== Bos taurus CMTM6 (CKLF like MARVEL transmembrane domain containing 6) [F1N680] ==

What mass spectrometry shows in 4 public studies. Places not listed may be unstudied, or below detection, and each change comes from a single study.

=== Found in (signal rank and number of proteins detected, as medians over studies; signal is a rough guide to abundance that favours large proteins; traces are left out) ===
• milk somatic cells | no. 630 of 1500 (1 study)
• cumulus cells | no. 850 of 2100 (1 study)

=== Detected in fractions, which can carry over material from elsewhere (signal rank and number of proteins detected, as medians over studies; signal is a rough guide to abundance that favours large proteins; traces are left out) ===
• seminal plasma, extracellular vesicles | no. 520 of 1800 (1 study)

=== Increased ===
• conventional differentiation medium vs undifferentiated myoblasts in myoblast medium [primary bovine myoblast lines derived from skeletal muscle and expanded in culture]: 1.6x (n=2)